## opm (Opossum, isoform A) in Drosophila melanogaster

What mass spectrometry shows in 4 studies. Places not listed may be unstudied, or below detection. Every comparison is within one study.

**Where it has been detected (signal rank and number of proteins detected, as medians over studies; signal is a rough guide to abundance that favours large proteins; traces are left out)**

- prepupa: no. 1700 of 6900 (1 study)
- larva: no. 2500 of 5000 (1 study)
- S2R+ cells: no. 2400 of 4200 (1 study)

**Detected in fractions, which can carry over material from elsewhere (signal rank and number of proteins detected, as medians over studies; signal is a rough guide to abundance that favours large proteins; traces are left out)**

- S2 cells, lipid droplets: no. 1000 of 4100 (1 study)
- L2-4 cells, soluble nuclear extract: no. 1100 of 3800 (1 study)

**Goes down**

- Virilizer knockdown vs lacZ control knockdown, in Drosophila S2R+ cells: 1.8× (n=4)